# Synaptophysin-like 1 (sypl1) in Xenopus tropicalis

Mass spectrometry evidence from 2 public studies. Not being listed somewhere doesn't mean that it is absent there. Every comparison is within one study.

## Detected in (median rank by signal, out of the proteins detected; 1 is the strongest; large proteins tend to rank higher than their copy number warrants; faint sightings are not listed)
- back skin [#610 of 2100 (1 study)]
- toe tip [#1200 of 2300 (1 study)]
- toe tip with claw [#1100 of 2100 (1 study)]
- embryo [#1100 of 1900 (1 study)]

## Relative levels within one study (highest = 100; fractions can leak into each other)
- back skin 100, toe tip with claw 29, toe tip 24

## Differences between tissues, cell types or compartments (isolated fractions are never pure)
- clawless outer toe tips vs back skin, in Xenopus tropicalis: 3.7x lower (n=3)
- clawed inner toe tips vs back skin, in Xenopus tropicalis: 3.7x lower (n=3)